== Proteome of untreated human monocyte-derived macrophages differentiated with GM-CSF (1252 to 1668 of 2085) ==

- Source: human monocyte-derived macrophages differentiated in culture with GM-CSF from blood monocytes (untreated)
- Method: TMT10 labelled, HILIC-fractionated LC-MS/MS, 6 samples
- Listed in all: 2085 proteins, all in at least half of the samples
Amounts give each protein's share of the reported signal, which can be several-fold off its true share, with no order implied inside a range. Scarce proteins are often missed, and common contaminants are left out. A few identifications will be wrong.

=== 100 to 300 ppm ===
ACAD9 (Complex I assembly factor ACAD9, mitochondrial); ALYREF (THO complex subunit 4); ANKFY1 (Rabankyrin-5); ANPEP (Aminopeptidase N); AP2S1 (AP-2 complex subunit sigma); ARF5 (ADP-ribosylation factor 5); ARF6 (ADP-ribosylation factor 6); ARHGEF1 (Rho guanine nucleotide exchange factor 1); ARHGEF2 (Rho guanine nucleotide exchange factor 2); ARRB2 (Beta-arrestin-2); ATP5ME (ATP synthase F(0) complex subunit e, mitochondrial); ATP5MK (ATP synthase F(0) complex subunit k, mitochondrial); BCKDK (Branched-chain alpha-ketoacid dehydrogenase kinase); BCLAF1 (Bcl-2-associated transcription factor 1); BID (BH3-interacting domain death agonist); BIN2 (Bridging integrator 2); BPNT1 (3'(2'),5'-bisphosphate nucleotidase 1); BROX (BRO1 domain-containing protein BROX); CAPN2 (Calpain-2 catalytic subunit); CFH (Complement factor H); CHD4 (Chromodomain-helicase-DNA-binding protein 4); CHMP3 (Charged multivesicular body protein 3); CLCN7 (H(+)/Cl(-) exchange transporter 7); CNPY2 (Protein canopy homolog 2); COASY (Bifunctional coenzyme A synthase); COMMD4 (COMM domain-containing protein 4); COPS5 (COP9 signalosome complex subunit 5); COX6B1 (Cytochrome c oxidase subunit 6B1); CPT1A (Carnitine O-palmitoyltransferase 1, liver isoform).
CZIB (CXXC motif containing zinc binding protein); DDRGK1 (DDRGK domain-containing protein 1); DENND4C (DENN domain-containing protein 4C); DIABLO (Diablo IAP-binding mitochondrial protein); DNAJA1 (DnaJ homolog subfamily A member 1); DOK2 (Docking protein 2); DPM1 (Dolichol-phosphate mannosyltransferase subunit 1); DYNC1LI1 (Cytoplasmic dynein 1 light intermediate chain 1); DYNLL1 (Dynein light chain 1, cytoplasmic); DYNLT1 (Dynein light chain Tctex-type 1); EIF3H (Eukaryotic translation initiation factor 3 subunit H); EIF5B (Eukaryotic translation initiation factor 5B); EIF6 (Eukaryotic translation initiation factor 6); ELMO1 (Engulfment and cell motility protein 1); ENO2 (Gamma-enolase); EPB41L3 (Band 4.1-like protein 3); ERGIC1 (Endoplasmic reticulum-Golgi intermediate compartment protein 1); ERH (Enhancer of rudimentary homolog); FAHD1 (Oxaloacetate tautomerase FAHD1, mitochondrial); FHOD1 (FH1/FH2 domain-containing protein 1); FIS1 (Mitochondrial fission 1 protein); FKBP8 (Peptidyl-prolyl cis-trans isomerase FKBP8); FLOT2 (Flotillin-2); GCHFR (GTP cyclohydrolase 1 feedback regulatory protein); GGH (Gamma-glutamyl hydrolase); GMPPB (Mannose-1-phosphate guanylyltransferase catalytic subunit beta); GNA13 (Guanine nucleotide-binding protein subunit alpha-13); GNAI3 (Guanine nucleotide-binding protein G(i) subunit alpha-3); GNAS (Guanine nucleotide-binding protein G(s) subunit alpha isoforms short).
GTF2I (General transcription factor II-I); HACD3 (Very-long-chain (3R)-3-hydroxyacyl-CoA dehydratase 3); HMGN1 (Non-histone chromosomal protein HMG-14); HMOX1 (Heme oxygenase 1); HNRNPDL (Heterogeneous nuclear ribonucleoprotein D-like); HRG (Histidine-rich glycoprotein); HS1BP3 (HCLS1-binding protein 3); IDE (Insulin-degrading enzyme); IDH3B (Isocitrate dehydrogenase [NAD] subunit beta, mitochondrial); IFT25 (Intraflagellar transport protein 25 homolog); IGLL5/IGLC1 (Immunoglobulin lambda-1 light chain); IL18 (Interleukin-18); IPO9 (Importin-9); ISOC2 (Isochorismatase domain-containing protein 2); ITGA5 (Integrin alpha-5); IVD (Isovaleryl-CoA dehydrogenase, mitochondrial); KMO (Kynurenine 3-monooxygenase); KYAT3 (Kynurenine--oxoglutarate transaminase 3); LAMTOR2 (Ragulator complex protein LAMTOR2); LAMTOR3 (Ragulator complex protein LAMTOR3); LAMTOR5 (Ragulator complex protein LAMTOR5); LMNB2 (Lamin-B2); LPP (Lipoma-preferred partner); LRRC25 (Leucine-rich repeat-containing protein 25); M6PR (Cation-dependent mannose-6-phosphate receptor); MAP2K2 (Dual specificity mitogen-activated protein kinase kinase 2); MAP2K4 (Dual specificity mitogen-activated protein kinase kinase 4); MAPK3 (Mitogen-activated protein kinase 3); MAPKAPK3 (MAP kinase-activated protein kinase 3).
MARCKS (Myristoylated alanine-rich C-kinase substrate); MBOAT7 (Membrane-bound acylglycerophosphatidylinositol O-acyltransferase MBOAT7); MCTS1 (Malignant T-cell-amplified sequence 1); MT-ATP6 (ATP synthase F(0) complex subunit a); MVD (Diphosphomevalonate decarboxylase); NDUFA4 (Cytochrome c oxidase subunit NDUFA4); NDUFA9 (NADH dehydrogenase [ubiquinone] 1 alpha subcomplex subunit 9, mitochondrial); NDUFB11 (NADH dehydrogenase [ubiquinone] 1 beta subcomplex subunit 11, mitochondrial); NPTN (Neuroplastin); NUP210 (Nuclear pore membrane glycoprotein 210); PABPC4 (Polyadenylate-binding protein 4); PABPN1 (Polyadenylate-binding protein 2); PDAP1 (28 kDa heat- and acid-stable phosphoprotein); PDCD5 (Programmed cell death protein 5); PLOD1 (Procollagen-lysine,2-oxoglutarate 5-dioxygenase 1); PLXND1 (Plexin-D1); PMM2 (Phosphomannomutase 2); PON1 (Serum paraoxonase/arylesterase 1); PPP1R12A (Protein phosphatase 1 regulatory subunit 12A); PPP1R18 (Phostensin); PRKACB (cAMP-dependent protein kinase catalytic subunit beta); PRPS2 (Ribose-phosphate pyrophosphokinase 2); PSMA3 (Proteasome subunit alpha type-3); PSMA6 (Proteasome subunit alpha type-6); PSMB10 (Proteasome subunit beta type-10); PTGES2 (Prostaglandin E synthase 2); PTGR1 (Prostaglandin reductase 1); PTRHD1 (Putative peptidyl-tRNA hydrolase PTRHD1); PUF60 (Poly(U)-binding-splicing factor PUF60).
QDPR (Dihydropteridine reductase); RABGGTA (Geranylgeranyl transferase type-2 subunit alpha); RALB (Ras-related protein Ral-B); RAP1A (Ras-related protein Rap-1A); RBM3 (RNA-binding protein 3); RBM47 (RNA-binding protein 47); RBM8A (RNA-binding protein 8A); RCN2 (Reticulocalbin-2); RER1 (Protein RER1); RO60 (RNA-binding protein RO60); RPA3 (Replication protein A 14 kDa subunit); RPL19 (Large ribosomal subunit protein eL19); RPL35 (Large ribosomal subunit protein uL29); RPL36A/RPL36AL (Large ribosomal subunit protein eL42); RPL37A (Large ribosomal subunit protein eL43); RTCA (RNA 3'-terminal phosphate cyclase); RTRAF (RNA transcription, translation and transport factor protein); SACM1L (Phosphatidylinositol-3-phosphatase SAC1); SEC13 (Protein SEC13 homolog); SEC23IP (SEC23-interacting protein); SEC24C (Protein transport protein Sec24C); SEC62 (Translocation protein SEC62); SERPING1 (Plasma protease C1 inhibitor); SF3B3 (Splicing factor 3B subunit 3); SGTA (Small glutamine-rich tetratricopeptide repeat-containing protein alpha); SLC29A3 (Equilibrative nucleoside transporter 3); SLC2A3/SLC2A14 (Solute carrier family 2, facilitated glucose transporter member 3); SLIRP (SRA stem-loop-interacting RNA-binding protein, mitochondrial); SNAP23 (Synaptosomal-associated protein 23).
SNRPD3 (Small nuclear ribonucleoprotein Sm D3); SPN (Leukosialin); SRC/YES1 (Proto-oncogene tyrosine-protein kinase Src); SRI (Sorcin); SRPRA (Signal recognition particle receptor subunit alpha); SSBP1 (Single-stranded DNA-binding protein, mitochondrial); STAT3 (Signal transducer and activator of transcription 3); STIM1 (Stromal interaction molecule 1); SUN2 (SUN domain-containing protein 2); TAP1 (Antigen peptide transporter 1); TMCO1 (Calcium load-activated calcium channel); TMX1 (Thioredoxin-related transmembrane protein 1); TNFAIP8 (Tumor necrosis factor alpha-induced protein 8); TNPO3 (Transportin-3); TRAPPC3 (Trafficking protein particle complex subunit 3); TSNAX (Translin-associated protein X); TSPO (Translocator protein); TTC39B (Tetratricopeptide repeat protein 39B); TUBG1/TUBG2 (Tubulin gamma-1 chain); UBE2I (SUMO-conjugating enzyme UBC9); UBE2K (Ubiquitin-conjugating enzyme E2 K); UBXN1 (UBX domain-containing protein 1); UCHL5 (Ubiquitin carboxyl-terminal hydrolase isozyme L5); UFD1 (Ubiquitin recognition factor in ER-associated degradation protein 1); UQCRFS1/UQCRFS1P1 (Cytochrome b-c1 complex subunit Rieske, mitochondrial); USP15 (Ubiquitin carboxyl-terminal hydrolase 15); USP7 (Ubiquitin carboxyl-terminal hydrolase 7); USP9X/USP9Y (Ubiquitin carboxyl-terminal hydrolase 9X); VAMP3/VAMP2 (Vesicle-associated membrane protein 3).
VPS13C (Intermembrane lipid transfer protein VPS13C); VPS16 (Vacuolar protein sorting-associated protein 16 homolog); WASHC5 (WASH complex subunit 5); WBP2 (WW domain-binding protein 2); XRN2 (5'-3' exoribonuclease 2); YKT6 (Synaptobrevin homolog YKT6); YTHDF1/YTHDF3/YTHDF2 (YTH domain-containing family protein 1); ZMPSTE24 (CAAX prenyl protease 1 homolog).

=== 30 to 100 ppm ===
AASDHPPT (L-aminoadipate-semialdehyde dehydrogenase-phosphopantetheinyl transferase); ABCC1 (Multidrug resistance-associated protein 1); ABHD14B (Putative protein-lysine deacylase ABHD14B); ACOX1 (Peroxisomal acyl-coenzyme A oxidase 1); ADPGK (ADP-dependent glucokinase); AIFM2 (Ferroptosis suppressor protein 1); AIP (AH receptor-interacting protein); AMPD2 (AMP deaminase 2); AMPD3 (AMP deaminase 3); ANP32E (Acidic leucine-rich nuclear phosphoprotein 32 family member E); AP3M1 (AP-3 complex subunit mu-1); ARFGEF2/ARFGEF1 (Brefeldin A-inhibited guanine nucleotide-exchange protein 2); ARFIP1 (Arfaptin-1); ARHGAP30 (Rho GTPase-activating protein 30); ARHGAP45 (Rho GTPase-activating protein 45); ARL1 (ADP-ribosylation factor-like protein 1); ARL3 (ADP-ribosylation factor-like protein 3); ARL6IP1 (ADP-ribosylation factor-like protein 6-interacting protein 1).
ASAP1 (Arf-GAP with SH3 domain, ANK repeat and PH domain-containing protein 1); ATAD3A (ATPase family AAA domain-containing protein 3A); ATG4B (Cysteine protease ATG4B); ATP13A1 (Endoplasmic reticulum transmembrane helix translocase); ATP1B1 (Sodium/potassium-transporting ATPase subunit beta-1); ATP5F1D (ATP synthase F(1) complex subunit delta, mitochondrial); ATXN2L (Ataxin-2-like protein); BIN1 (Myc box-dependent-interacting protein 1); BOLA2 (BolA-like protein 2); BPNT2 (Golgi-resident adenosine 3',5'-bisphosphate 3'-phosphatase); CAD (Multifunctional protein CAD); CARHSP1 (Calcium-regulated heat-stable protein 1); CARM1 (Histone-arginine methyltransferase CARM1); CCAR2 (Cell cycle and apoptosis regulator protein 2); CCDC22 (Coiled-coil domain-containing protein 22); CCDC47 (PAT complex subunit CCDC47); CDK5/CDK1/CDK2/… (Cyclin-dependent kinase 5); CDS2 (Phosphatidate cytidylyltransferase 2).
CEBPB (CCAAT/enhancer-binding protein beta); CELF2 (CUGBP Elav-like family member 2); CHMP5 (Charged multivesicular body protein 5); CLPB (Mitochondrial disaggregase); CLTCL1 (Clathrin heavy chain 2); COPS3 (COP9 signalosome complex subunit 3); COPS8 (COP9 signalosome complex subunit 8); CUL4A (Cullin-4A); CYB5B (Cytochrome b5 type B); CYP1B1 (Cytochrome P450 1B1); CYP2S1 (Cytochrome P450 2S1); CYRIA (CYFIP-related Rac1 interactor A); DBT (Lipoamide acyltransferase component of branched-chain alpha-keto acid dehydrogenase complex, mitochondrial); DDX6 (Probable ATP-dependent RNA helicase DDX6); DNAH3 (Dynein axonemal heavy chain 3); DOCK8 (Dedicator of cytokinesis protein 8); DPP7 (Dipeptidyl peptidase 2); DPP9 (Dipeptidyl peptidase 9).
ECPAS (Proteasome adapter and scaffold protein ECM29); EIF1/EIF1B (Eukaryotic translation initiation factor 1); EIF1AX/EIF1AY (Eukaryotic translation initiation factor 1A, X-chromosomal); EIF4A2 (Eukaryotic initiation factor 4A-II); EIF4E (Eukaryotic translation initiation factor 4E); ENSA (Alpha-endosulfine); F13A1 (Coagulation factor XIII A chain); FABP4 (Fatty acid-binding protein, adipocyte); FARSA (Phenylalanine--tRNA ligase alpha subunit); FCGR1A/FCGR1BP (High affinity immunoglobulin gamma Fc receptor I); FTH1 (Ferritin heavy chain); FUBP1 (Far upstream element-binding protein 1); FUCA1 (Tissue alpha-L-fucosidase); G3BP2 (Ras GTPase-activating protein-binding protein 2); GABARAPL2 (Gamma-aminobutyric acid receptor-associated protein-like 2); GAK (Cyclin-G-associated kinase); GALE (UDP-glucose 4-epimerase); GALK1 (Galactokinase).
GALNT2 (Polypeptide N-acetylgalactosaminyltransferase 2); GGA1 (ADP-ribosylation factor-binding protein GGA1); GMFB (Glia maturation factor beta); GMIP (GEM-interacting protein); GNAQ (Guanine nucleotide-binding protein G(q) subunit alpha); GNB4 (Guanine nucleotide-binding protein subunit beta-4); GOLGB1 (Golgin subfamily B member 1); GORASP2 (Golgi reassembly-stacking protein 2); GPS1 (COP9 signalosome complex subunit 1); GRPEL1 (GrpE protein homolog 1, mitochondrial); GSDME (Gasdermin-E); HDHD2 (Haloacid dehalogenase-like hydrolase domain-containing protein 2); HERC4 (Probable E3 ubiquitin-protein ligase HERC4); HMGA1 (High mobility group protein HMG-I/HMG-Y); HNRNPH2 (Heterogeneous nuclear ribonucleoprotein H2); HSDL2 (Hydroxysteroid dehydrogenase-like protein 2); HUWE1 (E3 ubiquitin-protein ligase HUWE1); HVCN1 (Voltage-gated hydrogen channel 1).
HYPK (Huntingtin-interacting protein K); IAH1 (Isoamyl acetate-hydrolyzing esterase 1 homolog); ICAM1 (Intercellular adhesion molecule 1); IFI16 (Gamma-interferon-inducible protein 16); IRGQ (Immunity-related GTPase family Q protein); ISOC1 (Isochorismatase domain-containing protein 1); KIF2A (Kinesin-like protein KIF2A); KPNA3 (Importin subunit alpha-4); LBR (Delta(14)-sterol reductase LBR); LILRB4 (Leukocyte immunoglobulin-like receptor subfamily B member 4); LIMA1 (LIM domain and actin-binding protein 1); LUC7L2/LUC7L (Putative RNA-binding protein Luc7-like 2); MACF1 (Microtubule-actin cross-linking factor 1, isoforms 1/2/3/4/5); MARS1 (Methionine--tRNA ligase, cytoplasmic); MATK (Megakaryocyte-associated tyrosine-protein kinase); MGAT1 (Alpha-1,3-mannosyl-glycoprotein 2-beta-N-acetylglucosaminyltransferase); MGST1 (Microsomal glutathione S-transferase 1); MIA3 (Transport and Golgi organization protein 1 homolog).
MIEN1 (Migration and invasion enhancer 1); MMS19 (MMS19 nucleotide excision repair protein homolog); MPST (3-mercaptopyruvate sulfurtransferase); MSRA (Mitochondrial peptide methionine sulfoxide reductase); MT-CO1 (Cytochrome c oxidase subunit 1); MTX1 (Metaxin-1); MYO1C (Unconventional myosin-Ic); NAA10 (N-alpha-acetyltransferase 10); NAGA (Alpha-N-acetylgalactosaminidase); NAP1L4 (Nucleosome assembly protein 1-like 4); NCBP1 (Nuclear cap-binding protein subunit 1); NCSTN (Nicastrin); NDRG3 (Protein NDRG3); NDUFA2 (NADH dehydrogenase [ubiquinone] 1 alpha subcomplex subunit 2); NDUFA6 (NADH dehydrogenase [ubiquinone] 1 alpha subcomplex subunit 6); NDUFB5 (NADH dehydrogenase [ubiquinone] 1 beta subcomplex subunit 5, mitochondrial); NDUFB9 (NADH dehydrogenase [ubiquinone] 1 beta subcomplex subunit 9); NENF (Neudesin).
NIPSNAP1/NIPSNAP2 (Protein NipSnap homolog 1); NMI (N-myc-interactor); NOP56 (Nucleolar protein 56); NOP58 (Nucleolar protein 58); NPC1 (NPC intracellular cholesterol transporter 1); NRP1 (Neuropilin-1); NSUN2 (RNA cytosine C(5)-methyltransferase NSUN2); NUCB2 (Nucleobindin-2); NUCKS1 (Nuclear ubiquitous casein and cyclin-dependent kinase substrate 1); NUP54 (Nucleoporin p54); OGFR (Opioid growth factor receptor); OPA1 (Dynamin-like GTPase OPA1, mitochondrial); OPTN (Optineurin); OS9 (Protein OS-9); OSBP (Oxysterol-binding protein 1); OXSR1 (Serine/threonine-protein kinase OSR1); P4HA1 (Prolyl 4-hydroxylase subunit alpha-1); PARP14 (Protein mono-ADP-ribosyltransferase PARP14).
PARVB/PARVA (Beta-parvin); PCYT1A/PCYT1B (Choline-phosphate cytidylyltransferase A); PEPD (Xaa-Pro dipeptidase); PEX14 (Peroxisomal membrane protein PEX14); PFDN2 (Prefoldin subunit 2); PFDN6 (Prefoldin subunit 6); PIP4K2A (Phosphatidylinositol 5-phosphate 4-kinase type-2 alpha); PLA2G7 (Platelet-activating factor acetylhydrolase); PLAA (Phospholipase A-2-activating protein); PLPBP (Pyridoxal phosphate homeostasis protein); PLXNC1 (Plexin-C1); PPM1G (Protein phosphatase 1G); PPP2CB (Serine/threonine-protein phosphatase 2A catalytic subunit beta isoform); PPP2R5D (Serine/threonine-protein phosphatase 2A 56 kDa regulatory subunit delta isoform); PPP3CA (Protein phosphatase 3 catalytic subunit alpha); PSMB4 (Proteasome subunit beta type-4); PSMD5 (26S proteasome non-ATPase regulatory subunit 5); PSMD9 (26S proteasome non-ATPase regulatory subunit 9).
PTMS (Parathymosin); PTPN11 (Tyrosine-protein phosphatase non-receptor type 11); PTPN23 (Tyrosine-protein phosphatase non-receptor type 23); RAB5B (Ras-related protein Rab-5B); RAB6D/RAB6C (Ras-related protein Rab-6D); RABEP1 (Rab GTPase-binding effector protein 1); RBBP7 (Histone-binding protein RBBP7); RENBP (N-acylglucosamine 2-epimerase); RGS10 (Regulator of G-protein signaling 10); RHEB (GTP-binding protein Rheb); RNASEL (2-5A-dependent ribonuclease); RPA1 (Replication protein A 70 kDa DNA-binding subunit); RPE (Ribulose-phosphate 3-epimerase); RPL32 (Large ribosomal subunit protein eL32); RPL36 (Large ribosomal subunit protein eL36); RPS27 (Small ribosomal subunit protein eS27); S100A12 (Protein S100-A12); SCAMP3 (Secretory carrier-associated membrane protein 3).
SEC23A (Protein transport protein Sec23A); SEPTIN6 (Septin-6); SERPINB8 (Serpin B8); SH3GL1/SH3GL2 (Endophilin-A2); SLC16A1 (Monocarboxylate transporter 1); SLC25A11 (Mitochondrial 2-oxoglutarate/malate carrier protein); SLC25A13 (Electrogenic aspartate/glutamate antiporter SLC25A13, mitochondrial); SLC30A1 (Proton-coupled zinc antiporter SLC30A1); SLK (STE20-like serine/threonine-protein kinase); SMAP (Small acidic protein); SMC1A (Structural maintenance of chromosomes protein 1A); SNTB1 (Beta-1-syntrophin); SNX9 (Sorting nexin-9); SPART (Spartin); SRP54 (Signal recognition particle subunit SRP54); SRRT (Serrate RNA effector molecule homolog); SRSF11 (Serine/arginine-rich splicing factor 11); SRSF9 (Serine/arginine-rich splicing factor 9).
STAT5B/STAT5A (Signal transducer and activator of transcription 5B); STOM (Stomatin); STRN (Striatin); SUGT1 (Protein SGT1 homolog); SYNGR2 (Synaptogyrin-2); TARDBP (TAR DNA-binding protein 43); TFG (Protein TFG); TGFBI (Transforming growth factor-beta-induced protein ig-h3); THOP1 (Thimet oligopeptidase); TKFC (Triokinase/FMN cyclase); TM9SF2 (Transmembrane 9 superfamily member 2); TM9SF3 (Transmembrane 9 superfamily member 3); TM9SF4 (Transmembrane 9 superfamily member 4); TMA7 (Translation machinery-associated protein 7); TMED4 (Transmembrane emp24 domain-containing protein 4); TMEM205 (Transmembrane protein 205); TMEM33 (Transmembrane protein 33); TOMM5 (Mitochondrial import receptor subunit TOM5 homolog).
TOR1A (Torsin-1A); TPR (Nucleoprotein TPR); TRA2B (Transformer-2 protein homolog beta); TRAM1 (Translocating chain-associated membrane protein 1); TSFM (Elongation factor Ts, mitochondrial); TTC1 (Tetratricopeptide repeat protein 1); TTN (Titin); TUBB2A/TUBB2B (Tubulin beta-2A chain); TXLNA (Alpha-taxilin); UBE2L6 (Ubiquitin/ISG15-conjugating enzyme E2 L6); UBLCP1 (Ubiquitin-like domain-containing CTD phosphatase 1); UFC1 (Ubiquitin-fold modifier-conjugating enzyme 1); UNC45A (Protein unc-45 homolog A); UNC93B1 (Protein unc-93 homolog B1); VPS33A (Vacuolar protein sorting-associated protein 33A); VPS53 (Vacuolar protein sorting-associated protein 53 homolog); WDFY1 (WD repeat and FYVE domain-containing protein 1); WDR11 (WD repeat-containing protein 11).
WDR26 (WD repeat-containing protein 26).